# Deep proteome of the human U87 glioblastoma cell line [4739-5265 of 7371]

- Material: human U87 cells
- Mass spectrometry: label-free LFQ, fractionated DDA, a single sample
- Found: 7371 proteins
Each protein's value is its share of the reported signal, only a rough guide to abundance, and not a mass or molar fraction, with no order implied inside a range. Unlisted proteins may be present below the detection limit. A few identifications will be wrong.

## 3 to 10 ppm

| Symbol | Name |
| --- | --- |
| A0A1W2PRB8 | Cofactor required for Sp1 transcriptional activation subunit 6 |
| ABCB10 | ATP-binding cassette sub-family B member 10, mitochondrial |
| ABLIM3 | Actin-binding LIM protein 3 |
| ACP5 | Tartrate-resistant acid phosphatase type 5 |
| ACTR5 | Actin-related protein 5 |
| ADAM8 | Disintegrin and metalloproteinase domain-containing protein 8 |
| AFAP1 | Actin filament-associated protein 1 |
| AFTPH | Aftiphilin |
| AGL | Glycogen debranching enzyme |
| AGO3 | Protein argonaute-3 |
| AGPAT4 | 1-acyl-sn-glycerol-3-phosphate acyltransferase delta |
| ALG3 | Dol-P-Man:Man(5)GlcNAc(2)-PP-Dol alpha-1,3-mannosyltransferase |
| ALG8 | Dolichyl pyrophosphate Glc1Man9GlcNAc2 alpha-1,3-glucosyltransferase |
| ANAPC4 | Anaphase-promoting complex subunit 4 |
| ANAPC5 | Anaphase-promoting complex subunit 5 |
| ANKRD54 | Ankyrin repeat domain-containing protein 54 |
| ANKS1A | Ankyrin repeat and SAM domain-containing protein 1A |
| AP4B1 | AP-4 complex subunit beta-1 |
| APBB1IP | Amyloid beta A4 precursor protein-binding family B member 1-interacting protein |
| APOBEC3C | DNA dC->dU-editing enzyme APOBEC-3C |
| ARGLU1 | Arginine and glutamate-rich protein 1 |
| ARHGAP10 | Rho GTPase-activating protein 10 |
| ARHGAP21 | Rho GTPase-activating protein 21 |
| ARHGEF10 | Rho guanine nucleotide exchange factor 10 |
| ARHGEF11 | Rho guanine nucleotide exchange factor 11 |
| ARHGEF28 | Rho guanine nucleotide exchange factor 28 |
| ARID4A | AT-rich interactive domain-containing protein 4A |
| ARID4B | AT-rich interactive domain-containing protein 4B |
| ARL8A | ADP-ribosylation factor-like protein 8A |
| ARMC10 | Armadillo repeat-containing protein 10 |
| ARMCX2 | Armadillo repeat-containing X-linked protein 2 |
| AS3MT | Arsenite methyltransferase |
| ATAT1 | Alpha-tubulin N-acetyltransferase 1 |
| ATG13 | Autophagy-related protein 13 |
| ATP13A3 | Polyamine-transporting ATPase 13A3 |
| ATP1B2 | Sodium/potassium-transporting ATPase subunit beta-2 |
| ATP6 | ATP synthase subunit a |
| ATP9A | Probable phospholipid-transporting ATPase IIA |
| ATXN7L3B | Ataxin-7-like protein 3B |
| AURKA | Aurora kinase A |
| B4DH07 | Presequence protease, mitochondrial |
| B4DM67 | cDNA FLJ59343, highly similar to Exportin-2 |
| B4DQ92 | Hematopoietic lineage cell-specific protein |
| B4DZC6 | BBSome complex member BBS5 |
| B4GALT5 | Beta-1,4-galactosyltransferase 5 |
| BCAR1 | Breast cancer anti-estrogen resistance protein 1 |
| BCKDHB | 2-oxoisovalerate dehydrogenase subunit beta, mitochondrial |
| BCL10 | B-cell lymphoma/leukemia 10 |
| BDH2 | Dehydrogenase/reductase SDR family member 6 |
| BIN3 | Bridging integrator 3 |
| BIRC2 | Baculoviral IAP repeat-containing protein 2 |
| BLOC1S5 | Biogenesis of lysosome-related organelles complex 1 subunit 5 |
| BOLA3 | BolA-like protein 3 |
| BORCS5 | BLOC-1-related complex subunit 5 |
| BPHL | Serine hydrolase BPHL |
| BRAP | BRCA1-associated protein |
| BRI3BP | BRI3-binding protein |
| BSDC1 | BSD domain-containing protein 1 |
| C11orf98 | Uncharacterized protein C11orf98 |
| C19orf53 | Leydig cell tumor 10 kDa protein homolog |
| C1orf122 | Uncharacterized protein C1orf122 |
| C2CD5 | C2 domain-containing protein 5 |
| CA12 | Carbonic anhydrase 12 |
| CAMK1 | Calcium/calmodulin-dependent protein kinase type 1 |
| CANT1 | Soluble calcium-activated nucleotidase 1 |
| CASC3 | Protein CASC3 |
| CBLL1 | E3 ubiquitin-protein ligase Hakai |
| CBR4 | 3-oxoacyl-[acyl-carrier-protein] reductase |
| CBS | Cystathionine beta-synthase |
| CCDC134 | Coiled-coil domain-containing protein 134 |
| CCNB1 | G2/mitotic-specific cyclin-B1 |
| CCNB2 | G2/mitotic-specific cyclin-B2 |
| CCNL1 | Cyclin-L1 |
| CCNY | Cyclin-Y |
| CCP110 | Centriolar coiled-coil protein of 110 kDa |
| CD109 | CD109 antigen |
| CDC26 | Anaphase-promoting complex subunit CDC26 |
| CDCA3 | Cell division cycle-associated protein 3 |
| CDK16 | Cyclin-dependent kinase 16 |
| CDK17 | Cyclin-dependent kinase 17 |
| CDK2AP1 | Cyclin-dependent kinase 2-associated protein 1 |
| CDK5RAP2 | CDK5 regulatory subunit-associated protein 2 |
| CDKN1A | Cyclin-dependent kinase inhibitor 1 |
| CENPE | Centromere-associated protein E |
| CENPH | Centromere protein H |
| CEP170B | Centrosomal protein of 170 kDa protein B |
| CEP55 | Centrosomal protein of 55 kDa |
| CEP97 | Centrosomal protein of 97 kDa |
| CETN3 | Centrin-3 |
| CHCHD5 | Coiled-coil-helix-coiled-coil-helix domain-containing protein 5 |
| CHCHD6 | MICOS complex subunit MIC25 |
| CHD3 | Chromodomain-helicase-DNA-binding protein 3 |
| CHID1 | Chitinase domain-containing protein 1 |
| CHKA | Choline kinase alpha |
| CHML | Rab proteins geranylgeranyltransferase component A 2 |
| CHMP1B | Charged multivesicular body protein 1b |
| CINP | Cyclin-dependent kinase 2-interacting protein |
| CIZ1 | Cip1-interacting zinc finger protein |
| CKAP2 | Cytoskeleton-associated protein 2 |
| CLASRP | CLK4-associating serine/arginine rich protein |
| CLK1 | Dual specificity protein kinase CLK1 |
| CLMP | CXADR-like membrane protein |
| CLN6 | Ceroid-lipofuscinosis neuronal protein 6 |
| CLPTM1L | Lipid scramblase CLPTM1L |
| CMTM6 | CKLF-like MARVEL transmembrane domain-containing protein 6 |
| CNN1 | Calponin-1 |
| CNOT8 | CCR4-NOT transcription complex subunit 8 |
| CNRIP1 | CB1 cannabinoid receptor-interacting protein 1 |
| COQ3 | Ubiquinone biosynthesis O-methyltransferase, mitochondrial |
| COQ7 | NADPH-dependent 3-demethoxyubiquinone 3-hydroxylase, mitochondrial |
| COX15 | Heme A synthase COX15 |
| COX19 | Cytochrome c oxidase assembly protein COX19 |
| CPNE8 | Copine-8 |
| CREB1 | Cyclic AMP-responsive element-binding protein 1 |
| CSRP2 | Cysteine and glycine-rich protein 2 |
| CTF1 | Cardiotrophin-1 |
| CYB5R4 | Cytochrome b5 reductase 4 |
| DAG1 | Dystroglycan 1 |
| DAXX | Death domain-associated protein 6 |
| DCAF11 | DDB1- and CUL4-associated factor 11 |
| DCLK1 | Serine/threonine-protein kinase DCLK1 |
| DDHD2 | Triacylglycerol hydrolase DDHD2 |
| DECR2 | Peroxisomal 2,4-dienoyl-CoA reductase [(3E)-enoyl-CoA-producing] |
| DESI1 | Desumoylating isopeptidase 1 |
| DGKZ | Diacylglycerol kinase zeta |
| DHTKD1 | 2-oxoadipate dehydrogenase complex component E1 |
| DHX32 | Putative pre-mRNA-splicing factor ATP-dependent RNA helicase DHX32 |
| DHX33 | ATP-dependent RNA helicase DHX33 |
| DHX40 | Probable ATP-dependent RNA helicase DHX40 |
| DIAPH3 | Protein diaphanous homolog 3 |
| DIPK2A | Divergent protein kinase domain 2A |
| DMTF1 | Cyclin-D-binding Myb-like transcription factor 1 |
| DNAAF4 | Dynein axonemal assembly factor 4 |
| DNAJC25 | DnaJ homolog subfamily C member 25 |
| DNLZ | DNL-type zinc finger protein |
| DNPH1 | 5-hydroxymethyl-dUMP N-hydrolase |
| DOK1 | Docking protein 1 |
| DPAGT1 | UDP-N-acetylglucosamine--dolichyl-phosphate N-acetylglucosaminephosphotransferase |
| DPH2 | 2-(3-amino-3-carboxypropyl)histidine synthase subunit 2 |
| DPP8 | Dipeptidyl peptidase 8 |
| DSC2 | Desmocollin-2 |
| DSCC1 | Sister chromatid cohesion protein DCC1 |
| DSG2 | Desmoglein-2 |
| DSN1 | Kinetochore-associated protein DSN1 homolog |
| DTNBP1 | Dysbindin |
| DTX3L | E3 ubiquitin-protein ligase DTX3L |
| EAPP | E2F-associated phosphoprotein |
| EDEM3 | ER degradation-enhancing alpha-mannosidase-like protein 3 |
| EEF2K | Eukaryotic elongation factor 2 kinase |
| EFR3A | Protein EFR3 homolog A |
| EHD3 | EH domain-containing protein 3 |
| ELF1 | ETS-related transcription factor Elf-1 |
| EMC6 | ER membrane protein complex subunit 6 |
| ENPP1 | Ectonucleotide pyrophosphatase/phosphodiesterase family member 1 |
| EOGT | EGF domain-specific O-linked N-acetylglucosamine transferase |
| ERCC5 | DNA excision repair protein ERCC-5 |
| EXT2 | Exostosin-2 |
| EYA3 | Protein phosphatase EYA3 |
| EZH2 | Histone-lysine N-methyltransferase EZH2 |
| F8A1 | 40-kDa huntingtin-associated protein |
| FAM118B | Protein FAM118B |
| FAM120B | Constitutive coactivator of peroxisome proliferator-activated receptor gamma |
| FAM210A | Protein FAM210A |
| FAM83D | Protein FAM83D |
| FAM8A1 | Protein FAM8A1 |
| FBXO3 | F-box only protein 3 |
| FCHO2 | F-BAR domain only protein 2 |
| FKBP14 | Peptidyl-prolyl cis-trans isomerase FKBP14 |
| FLYWCH1 | FLYWCH-type zinc finger-containing protein 1 |
| FPGS | Folylpolyglutamate synthase, mitochondrial |
| FRMD4A | FERM domain-containing protein 4A |
| FRY | Protein furry homolog |
| FYTTD1 | UAP56-interacting factor |
| G6PC3 | Glucose-6-phosphatase 3 |
| GALNT12 | Polypeptide N-acetylgalactosaminyltransferase 12 |
| GAN | Gigaxonin |
| GCOM1 | DNA-directed RNA polymerase II subunit GRINL1A |
| GDF15 | Growth/differentiation factor 15 |
| GEMIN7 | Gem-associated protein 7 |
| GFER | FAD-linked sulfhydryl oxidase ALR |
| GGT7 | Glutathione hydrolase 7 |
| GIGYF1 | GRB10-interacting GYF protein 1 |
| GINS1 | DNA replication complex GINS protein PSF1 |
| GK/GK3 | Glycerol kinase |
| GLIPR1 | Glioma pathogenesis-related protein 1 |
| GLUL | Glutamine synthetase |
| GNAI1 | Guanine nucleotide-binding protein G(i) subunit alpha-1 |
| GNG7 | Guanine nucleotide-binding protein G(I)/G(S)/G(O) subunit gamma-7 |
| GOLM1 | Golgi membrane protein 1 |
| GORAB | RAB6-interacting golgin |
| GOSR2 | Golgi SNAP receptor complex member 2 |
| GPAT4 | Glycerol-3-phosphate acyltransferase 4 |
| GPATCH1 | G patch domain-containing protein 1 |
| GPATCH11 | G patch domain-containing protein 11 |
| GPN3 | GPN-loop GTPase 3 |
| GRAMD1A | Protein Aster-A |
| GSTM1 | Glutathione S-transferase Mu 1 |
| GSTT1 | Glutathione S-transferase theta-1 |
| GTF2H3 | General transcription factor IIH subunit 3 |
| GTF2H4 | General transcription factor IIH subunit 4 |
| GTF3C2 | General transcription factor 3C polypeptide 2 |
| GTPBP2 | GTP-binding protein 2 |
| GTPBP8 | GTP-binding protein 8 |
| GTSE1 | G2 and S phase-expressed protein 1 |
| GUSB | Beta-glucuronidase |
| HAUS1 | HAUS augmin-like complex subunit 1 |
| HAUS5 | HAUS augmin-like complex subunit 5 |
| HDAC8 | Histone deacetylase 8 |
| HEL-176 | Epididymis luminal protein 176 |
| HERPUD1 | Homocysteine-responsive endoplasmic reticulum-resident ubiquitin-like domain member 1 protein |
| HIKESHI | Protein Hikeshi |
| HIP1R | Huntingtin-interacting protein 1-related protein |
| HMG20A | High mobility group protein 20A |
| HSD17B8 | (3R)-3-hydroxyacyl-CoA dehydrogenase |
| HSP90AA4P | Putative heat shock protein HSP 90-alpha A4 |
| I6MBV4 | Receptor protein-tyrosine kinase |
| IBA57 | Iron-sulfur cluster assembly factor IBA57, mitochondrial |
| IFITM3 | Interferon-induced transmembrane protein 3 |
| IFRD2 | Interferon-related developmental regulator 2 |
| IFT122 | Intraflagellar transport protein 122 homolog |
| IFT81 | Intraflagellar transport protein 81 homolog |
| IGFBP7 | Insulin-like growth factor-binding protein 7 |
| IGSF8 | Immunoglobulin superfamily member 8 |
| INIP | SOSS complex subunit C |
| INTS5 | Integrator complex subunit 5 |
| IPMK | Inositol polyphosphate multikinase |
| IQSEC1 | IQ motif and SEC7 domain-containing protein 1 |
| IRAK4 | Interleukin-1 receptor-associated kinase 4 |
| IRF3 | Interferon regulatory factor 3a |
| JAGN1 | Protein jagunal homolog 1 |
| JAK1 | Tyrosine-protein kinase JAK1 |
| KAT6B | Histone acetyltransferase KAT6B |
| KBTBD4 | Kelch repeat and BTB domain-containing protein 4 |
| KIDINS220 | Kinase D-interacting substrate of 220 kDa |
| KLHDC10 | Kelch domain-containing protein 10 |
| KLHL11 | Kelch-like protein 11 |
| LDLRAP1 | Low density lipoprotein receptor adapter protein 1 |
| LENG8 | Leukocyte receptor cluster member 8 |
| LETMD1 | LETM1 domain-containing protein 1 |
| LMO7 | LIM domain 7 |
| LRRC20 | Leucine-rich repeat-containing protein 20 |
| LRWD1 | Leucine-rich repeat and WD repeat-containing protein 1 |
| LYRM2 | LYR motif-containing protein 2 |
| MACROH2A2 | Core histone macro-H2A.2 |
| MAEA | E3 ubiquitin-protein transferase MAEA |
| MAFK | Transcription factor MafK |
| MAGED1 | Melanoma-associated antigen D1 |
| MANEA | Glycoprotein endo-alpha-1,2-mannosidase |
| MAP3K4 | Mitogen-activated protein kinase kinase kinase 4 |
| MAP9 | Microtubule-associated protein 9 |
| MARCKSL1 | MARCKS-related protein |
| MARK3 | MAP/microtubule affinity-regulating kinase 3 |
| MAX | Protein max |
| MCM3AP | Germinal-center associated nuclear protein |
| MCUB | Calcium uniporter regulatory subunit MCUb, mitochondrial |
| MEF2D | Myocyte-specific enhancer factor 2D |
| METTL14 | N(6)-adenosine-methyltransferase non-catalytic subunit METTL14 |
| METTL15 | 12S rRNA N(4)-cytidine methyltransferase METTL15 |
| MGRN1 | E3 ubiquitin-protein ligase MGRN1 |
| Mgu | Uroporphyrinogen-III synthase |
| MICALL2 | MICAL-like protein 2 |
| MICU2 | Calcium uptake protein 2, mitochondrial |
| MID1IP1 | Mid1-interacting protein 1 |
| MINPP1 | Multiple inositol polyphosphate phosphatase 1 |
| MIS12 | Protein MIS12 homolog |
| MPC2 | Mitochondrial pyruvate carrier 2 |
| MPDU1 | Mannose-P-dolichol utilization defect 1 protein |
| MPP1 | 55 kDa erythrocyte membrane protein |
| MPP2 | MAGUK p55 subfamily member 2 |
| MRM1 | rRNA methyltransferase 1, mitochondrial |
| MRPL34 | Large ribosomal subunit protein bL34m |
| MSI1 | RNA-binding protein Musashi homolog 1 |
| MSRB2 | Methionine-R-sulfoxide reductase B2, mitochondrial |
| MT-ND4 | NADH-ubiquinone oxidoreductase chain 4 |
| MTFR1L | Mitochondrial fission regulator 1-like |
| MTIF3 | Translation initiation factor IF-3, mitochondrial |
| MTMR12 | Myotubularin-related protein 12 |
| MTRF1L | Peptide chain release factor 1-like, mitochondrial |
| MTX3 | Metaxin-3 |
| MUL1 | Mitochondrial ubiquitin ligase activator of NFKB 1 |
| MVB12A | Multivesicular body subunit 12A |
| MYC | Myc proto-oncogene protein |
| MYO19 | Unconventional myosin-XIX |
| NAA38 | N-alpha-acetyltransferase 38, NatC auxiliary subunit |
| NAT1 | Arylamine N-acetyltransferase 1 |
| NAXD | ATP-dependent (S)-NAD(P)H-hydrate dehydratase |
| NCBP2AS2 | Protein NCBP2AS2 |
| NCKIPSD | NCK-interacting protein with SH3 domain |
| NCOA3 | Nuclear receptor coactivator 3 |
| NDOR1 | NADPH-dependent diflavin oxidoreductase 1 |
| NDUFA11 | NADH dehydrogenase [ubiquinone] 1 alpha subcomplex subunit 11 |
| NDUFC1 | NADH dehydrogenase [ubiquinone] 1 subunit C1, mitochondrial |
| NEMP1 | Nuclear envelope integral membrane protein 1 |
| NF1 | Neurofibromin |
| NFATC2IP | NFATC2-interacting protein |
| NFIA | Nuclear factor 1 A-type |
| NHLRC3 | NHL repeat-containing protein 3 |
| NOTCH3 | Neurogenic locus notch homolog protein 3 |
| NR0B1 | Nuclear receptor subfamily 0 group B member 1 |
| NR2C2 | Nuclear receptor subfamily 2 group C member 2 |
| NRAS | GTPase NRas |
| NRDE2 | Nuclear exosome regulator NRDE2 |
| NRM | Nurim |
| NSMCE4A | Non-structural maintenance of chromosomes element 4 homolog A |
| NSUN6 | tRNA (cytosine(72)-C(5))-methyltransferase NSUN6 |
| NT5C3B | 7-methylguanosine phosphate-specific 5'-nucleotidase |
| NTAN1 | Protein N-terminal asparagine amidohydrolase |
| NUDT15 | Nucleotide triphosphate diphosphatase NUDT15 |
| NUP42 | Nucleoporin NUP42 |
| NVL | Nuclear valosin-containing protein-like |
| OCC1 | Overexpressed in colon carcinoma 1 protein |
| ORC5 | Origin recognition complex subunit 5 |
| OXLD1 | Oxidoreductase-like domain-containing protein 1 |
| PAM | Peptidyl-glycine alpha-amidating monooxygenase |
| PARL | Presenilin-associated rhomboid-like protein, mitochondrial |
| PATZ1 | POZ-, AT hook-, and zinc finger-containing protein 1 |
| PAXBP1 | PAX3- and PAX7-binding protein 1 |
| PCBD2 | Pterin-4-alpha-carbinolamine dehydratase 2 |
| PDE6D | Retinal rod rhodopsin-sensitive cGMP 3',5'-cyclic phosphodiesterase subunit delta |
| PDLIM2 | PDZ and LIM domain protein 2 |
| PDRG1 | p53 and DNA damage-regulated protein 1 |
| PDSS2 | All trans-polyprenyl-diphosphate synthase PDSS2 |
| PDXP | Chronophin |
| PFKFB2 | 6-phosphofructo-2-kinase/fructose-2,6-bisphosphatase 2 |
| PFKFB4 | 6-phosphofructo-2-kinase/fructose-2,6-bisphosphatase 4 |
| PGAP4 | GPI-N-acetylgalactosamine transferase PGAP4 |
| PGM2L1 | Glucose 1,6-bisphosphate synthase |
| PGPEP1 | Pyroglutamyl-peptidase 1 |
| PGS1 | CDP-diacylglycerol--glycerol-3-phosphate 3-phosphatidyltransferase, mitochondrial |
| PHF8 | Histone lysine demethylase PHF8 |
| PHRF1 | PHD and RING finger domain-containing protein 1 |
| PI4K2B | Phosphatidylinositol 4-kinase type 2-beta |
| PISD | Phosphatidylserine decarboxylase proenzyme, mitochondrial |
| PLAUR | Urokinase plasminogen activator surface receptor |
| PLCH1 | 1-phosphatidylinositol 4,5-bisphosphate phosphodiesterase eta-1 |
| PLEKHA2 | Pleckstrin homology domain-containing family A member 2 |
| PLEKHF1 | Pleckstrin homology domain-containing family F member 1 |
| PLPP3 | Phospholipid phosphatase 3 |
| PLSCR1 | Phospholipid scramblase 1 |
| PMS2 | Mismatch repair endonuclease PMS2 |
| POLD3 | DNA polymerase delta subunit 3 |
| POLG2 | DNA polymerase subunit gamma-2 |
| POLR3F | DNA-directed RNA polymerase III subunit RPC6 |
| POMGNT1 | Protein O-linked-mannose beta-1,2-N-acetylglucosaminyltransferase 1 |
| POMP | Proteasome maturation protein |
| POP4 | Ribonuclease P protein subunit p29 |
| PPIL3 | Peptidyl-prolyl cis-trans isomerase-like 3 |
| PPP1R14C | Protein phosphatase 1 regulatory subunit 14C |
| PPP1R37 | Protein phosphatase 1 regulatory subunit 37 |
| PPP2CB | Serine/threonine-protein phosphatase 2A catalytic subunit beta isoform |
| PPP2R2D | Serine/threonine-protein phosphatase 2A 55 kDa regulatory subunit B delta isoform |
| PPP2R5A | Serine/threonine-protein phosphatase 2A 56 kDa regulatory subunit alpha isoform |
| PPP3CB | Serine/threonine-protein phosphatase 2B catalytic subunit beta isoform |
| PRORP | Mitochondrial ribonuclease P catalytic subunit |
| PRPF38B | Pre-mRNA-splicing factor 38B |
| PRXL2B | Prostamide/prostaglandin F synthase |
| PSMG4 | Proteasome assembly chaperone 4 |
| PTCD1 | Pentatricopeptide repeat-containing protein 1, mitochondrial |
| PTDSS1 | Phosphatidylserine synthase 1 |
| PTGR3 | Prostaglandin reductase 3 |
| PTPRJ | Receptor-type tyrosine-protein phosphatase eta |
| Q5IBP5 | non-specific serine/threonine protein kinase |
| Q6ZNF7 | cDNA FLJ16146 fis, clone BRAMY2040159, highly similar to Homo sapiens MRIP-1 mRNA |
| QPRT | Nicotinate-nucleotide pyrophosphorylase [carboxylating] |
| RAB24 | Ras-related protein Rab-24 |
| RALBP1 | RalA-binding protein 1 |
| RALGAPB | Ral GTPase-activating protein subunit beta |
| RAMAC | RNA guanine-N7 methyltransferase activating subunit |
| RAPGEF2 | Rap guanine nucleotide exchange factor 2 |
| RAPGEF6 | Rap guanine nucleotide exchange factor 6 |
| RASA4/RASA4B | Ras GTPase-activating protein 4 |
| RBM15B | Putative RNA-binding protein 15B |
| RBM45 | RNA-binding protein 45 |
| RCCD1 | RCC1 domain-containing protein 1 |
| REPIN1 | DNA-binding protein REPIN1 |
| RGPD3 | RanBP2-like and GRIP domain-containing protein 3 |
| RGS10 | Regulator of G-protein signaling 10 |
| RGS3 | Regulator of G-protein signaling 3 |
| RIOK2 | Serine/threonine-protein kinase RIO2 |
| RNF2 | E3 ubiquitin-protein ligase RING2 |
| RNF5 | E3 ubiquitin-protein ligase RNF5 |
| RPF1 | Ribosome production factor 1 |
| RPRD1A | Regulation of nuclear pre-mRNA domain-containing protein 1A |
| RPS6KA1 | Ribosomal protein S6 kinase alpha-1 |
| RRP36 | Ribosomal RNA processing protein 36 homolog |
| RSBN1L | Lysine-specific demethylase RSBN1L |
| RSRC1 | Serine/Arginine-related protein 53 |
| RSRC2 | Arginine/serine-rich coiled-coil protein 2 |
| RUFY2 | RUN and FYVE domain-containing protein 2 |
| SAMD1 | Sterile alpha motif domain-containing protein 1 |
| SAP30 | Histone deacetylase complex subunit SAP30 |
| SBNO1 | Protein strawberry notch homolog 1 |
| SCFD2 | Sec1 family domain-containing protein 2 |
| SCRN3 | Secernin-3 |
| SEC14L2 | SEC14-like protein 2 |
| SELENOH | Selenoprotein H |
| SERINC3 | Serine incorporator 3 |
| SETD1A | Histone-lysine N-methyltransferase SETD1A |
| SETD2 | Histone-lysine N-methyltransferase SETD2 |
| SFT2D3 | Vesicle transport protein SFT2C |
| SGPL1 | Sphingosine-1-phosphate lyase 1 |
| SGTB | Small glutamine-rich tetratricopeptide repeat-containing protein beta |
| SH2B3 | SH2B adapter protein 3 |
| SHKBP1 | SH3KBP1-binding protein 1 |
| SIRT1 | NAD-dependent protein deacetylase sirtuin-1 |
| SIRT6 | NAD-dependent protein deacylase sirtuin-6 |
| SLC20A2 | Sodium-dependent phosphate transporter 2 |
| SLC25A15 | Mitochondrial ornithine transporter 1 |
| SLC25A17 | Peroxisomal membrane protein PMP34 |
| SLC25A32 | Solute carrier family 25 member 32 |
| SLC38A7 | Sodium-coupled neutral amino acid transporter 7 |
| SLC43A3 | Equilibrative nucleobase transporter 1 |
| SLC5A6 | Sodium-dependent multivitamin transporter |
| SLC9A6 | Sodium/hydrogen exchanger |
| SLU7 | Pre-mRNA-splicing factor SLU7 |
| SMAD2 | Mothers against decapentaplegic homolog 2 |
| SMIM20 | Small integral membrane protein 20 |
| SMN1 | Survival motor neuron protein |
| SNX18 | Sorting nexin-18 |
| SNX30 | Sorting nexin-30 |
| SOX13 | Transcription factor SOX-13 |
| SPHK1 | Sphingosine kinase 1 |
| SPIRE1 | Protein spire homolog 1 |
| SPRY4 | Protein sprouty homolog 4 |
| SPRYD7 | SPRY domain-containing protein 7 |
| SPTLC3 | Serine palmitoyltransferase 3 |
| SS18 | Protein SSXT |
| ST7 | Suppressor of tumorigenicity 7 protein |
| STARD7 | StAR-related lipid transfer protein 7, mitochondrial |
| STBD1 | Starch-binding domain-containing protein 1 |
| STEAP2 | Metalloreductase STEAP2 |
| STEEP1 | STING ER exit protein |
| STX1A | Syntaxin-1A |
| STXBP5 | Syntaxin-binding protein 5 |
| SUMF1 | Formylglycine-generating enzyme |
| SYTL4 | Synaptotagmin-like protein 4 |
| TACC2 | Transforming acidic coiled-coil containing protein 2 |
| TAF10 | Transcription initiation factor TFIID subunit 10 |
| TAF6L | TAF6-like RNA polymerase II p300/CBP-associated factor-associated factor 65 kDa subunit 6L |
| TAGLN3 | Transgelin-3 |
| TAOK2 | Serine/threonine-protein kinase TAO2 |
| TBL1X | F-box-like/WD repeat-containing protein TBL1X |
| TDP2 | Tyrosyl-DNA phosphodiesterase 2 |
| TENT4B | Terminal nucleotidyltransferase 4B |
| TFAP4 | Transcription factor AP-4 |
| TGS1 | Trimethylguanosine synthase |
| THEMIS2 | Protein THEMIS2 |
| THTPA | Thiamine-triphosphatase |
| TIMM21 | Mitochondrial import inner membrane translocase subunit Tim21 |
| TIMM22 | Mitochondrial import inner membrane translocase subunit Tim22 |
| TLCD1 | TLC domain-containing protein 1 |
| TLE1 | Transducin-like enhancer protein 1 |
| TMEM115 | Transmembrane protein 115 |
| TMEM120A | Transmembrane protein 120A |
| TMEM14C | Transmembrane protein 14C |
| TMEM184C | Transmembrane protein 184C |
| TMEM209 | Transmembrane protein 209 |
| TMEM222 | Transmembrane protein 222 |
| TMEM231 | Transmembrane protein 231 |
| TMEM233 | Transmembrane protein 233 |
| TMEM237 | Transmembrane protein 237 |
| TMEM63B | Mechanosensitive cation channel TMEM63B |
| TMEM9 | Proton-transporting V-type ATPase complex assembly regulator TMEM9 |
| TMEM9B | Transmembrane protein 9B |
| TMLHE | Trimethyllysine dioxygenase, mitochondrial |
| TMTC3 | Protein O-mannosyl-transferase TMTC3 |
| TMUB2 | Transmembrane and ubiquitin-like domain-containing protein 2 |
| TNFAIP8 | Tumor necrosis factor alpha-induced protein 8 |
| TNFRSF10B | Tumor necrosis factor receptor superfamily member 10B |
| TPRG1L | Tumor protein p63-regulated gene 1-like protein |
| TPRKB | EKC/KEOPS complex subunit TPRKB |
| TRAFD1 | TRAF-type zinc finger domain-containing protein 1 |
| TRIM11 | E3 ubiquitin-protein ligase TRIM11 |
| TRIM16 | Tripartite motif-containing protein 16 |
| TRIM21 | E3 ubiquitin-protein ligase TRIM21 |
| TRIM24 | Transcription intermediary factor 1-alpha |
| TRIM4 | E3 ubiquitin-protein ligase TRIM4 |
| TRIM44 | Tripartite motif-containing protein 44 |
| TRIM5 | Tripartite motif-containing protein 5 |
| TRMT10A | tRNA methyltransferase 10 homolog A |
| TRUB2 | Pseudouridylate synthase TRUB2, mitochondrial |
| TSC22D2 | TSC22 domain family protein 2 |
| TSEN54 | tRNA-splicing endonuclease subunit Sen54 |
| TSPAN3 | Tetraspanin-3 |
| TST | Thiosulfate sulfurtransferase |
| TTC17 | Tetratricopeptide repeat protein 17 |
| TTC39C | Tetratricopeptide repeat protein 39C |
| TTPAL | Alpha-tocopherol transfer protein-like |
| TTYH3 | Protein tweety homolog 3 |
| TVP23B/TVP23C | Golgi apparatus membrane protein TVP23 homolog B |
| UBASH3B | Ubiquitin-associated and SH3 domain-containing protein B |
| UBIAD1 | UbiA prenyltransferase domain-containing protein 1 |
| UHRF2 | E3 ubiquitin-protein ligase UHRF2 |
| UIMC1 | BRCA1-A complex subunit RAP80 |
| UNK | RING finger protein unkempt homolog |
| UQCC4 | Ubiquinol-cytochrome c reductase complex assembly factor 4 |
| URGCP | Up-regulator of cell proliferation |
| USF1 | Upstream stimulatory factor 1 |
| USP25 | Ubiquitin carboxyl-terminal hydrolase 25 |
| UTP23 | rRNA-processing protein UTP23 homolog |
| VAMP5 | Vesicle-associated membrane protein 5 |
| VGF | Neurosecretory protein VGF |
| VMA22 | Vacuolar ATPase assembly protein VMA22 |
| VPS37C | Vacuolar protein sorting-associated protein 37C |
| WAC | WW domain-containing adapter protein with coiled-coil |
| WDFY3 | WD repeat and FYVE domain-containing protein 3 |
| WDR37 | WD repeat-containing protein 37 |
| WDR45 | WD repeat domain phosphoinositide-interacting protein 4 |
| WDR47 | WD repeat-containing protein 47 |
| WDR59 | GATOR2 complex protein WDR59 |
| WDR73 | Integrator complex assembly factor WDR73 |
| WRN | Bifunctional 3'-5' exonuclease/ATP-dependent helicase WRN |
| YBEY | Endoribonuclease YbeY |
| YIPF4 | Protein YIPF4 |
| YJU2 | Splicing factor YJU2 |
| YTHDF1 | YTH domain-containing family protein 1 |
| ZBTB8OS | Protein archease |
| ZC2HC1A | Zinc finger C2HC domain-containing protein 1A |
| ZC3H13 | Zinc finger CCCH domain-containing protein 13 |
| ZDHHC13 | Palmitoyltransferase ZDHHC13 |
| ZEB1 | Zinc finger E-box-binding homeobox 1 |
| ZFAND1 | AN1-type zinc finger protein 1 |
| ZFP36L1 | mRNA decay activator protein ZFP36L1 |
| ZMYM3 | Zinc finger MYM-type protein 3 |
| ZNF330 | Zinc finger protein 330 |
| ZNF451 | E3 SUMO-protein ligase ZNF451 |
| ZYG11B | Protein zyg-11 homolog B |